== Bos taurus MOGS (Mannosyl-oligosaccharide glucosidase) [A0A3Q1M9D9] ==

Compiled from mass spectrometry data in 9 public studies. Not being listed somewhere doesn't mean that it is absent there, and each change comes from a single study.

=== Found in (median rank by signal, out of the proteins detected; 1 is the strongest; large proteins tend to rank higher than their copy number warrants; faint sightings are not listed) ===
- cumulus cells  no. 330 of 2100 (1 study)
- anterior pituitary  no. 610 of 3800 (1 study)
- testis  no. 1300 of 4400 (1 study)
- kidney  no. 1600 of 5200 (1 study)
- granulosa cells  no. 1500 of 4100 (1 study)
- rumen epithelium  no. 1300 of 3000 (1 study)
- arcuate nucleus  no. 1600 of 4300 (1 study)
- peripheral blood lymphocytes  no. 1100 of 1900 (1 study)

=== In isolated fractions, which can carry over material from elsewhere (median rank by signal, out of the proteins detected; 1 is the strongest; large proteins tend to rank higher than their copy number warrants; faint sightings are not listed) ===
- rod outer segments, membranes  no. 520 of 2900 (1 study)